## TG 14:0_18:2_18:2

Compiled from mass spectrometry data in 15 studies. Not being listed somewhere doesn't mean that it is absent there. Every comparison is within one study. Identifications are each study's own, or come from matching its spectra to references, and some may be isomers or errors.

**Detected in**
• blood plasma (Mus musculus): 3 studies
• blood plasma (Homo sapiens): 2 studies
• liver (Mus musculus): 2 studies
• heart (Mus musculus): 2 studies
• lung (Mus musculus): 2 studies
• aerial parts (Arabidopsis thaliana): 1 study
• CD4+ T cells (Homo sapiens): 1 study
• blood serum (Homo sapiens): 1 study
• MIA PaCa-2 cells (Homo sapiens): 1 study
• PANC-1 cells (Homo sapiens): 1 study
• adrenal gland (Mus musculus): 1 study
• brown adipose tissue (Mus musculus): 1 study
• eye (Mus musculus): 1 study
• kidney (Mus musculus): 1 study
• small intestine (Mus musculus): 1 study
• testis (Mus musculus): 1 study
• white adipose tissue (Mus musculus): 1 study
• retina (Mus musculus): 1 study
• blood serum (Mus musculus): 1 study
• lung (Mus musculus with Mycobacterium tuberculosis): 1 study
• aerial parts (Oryza sativa): 1 study
• aerial parts (Solanum melongena): 1 study

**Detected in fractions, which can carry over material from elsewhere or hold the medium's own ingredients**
• heart, mitochondria (Mus musculus): 1 study

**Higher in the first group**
• PFOA vs vehicle — liver of male humanized PPARa mice — 7.6x (n=5)

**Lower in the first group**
• swim training (4 weeks) vs non-swimming — blood plasma of adult male FVB/N mice — 2.6x (n=6)
• whole-body Gclc knockout vs wild type, both tamoxifen-treated — serum of adult mice — 9.7x (n=4)
• 12 weeks after Mycobacterium tuberculosis infection vs uninfected — lung of adult female BALB/c mice — 2.3x (n=5)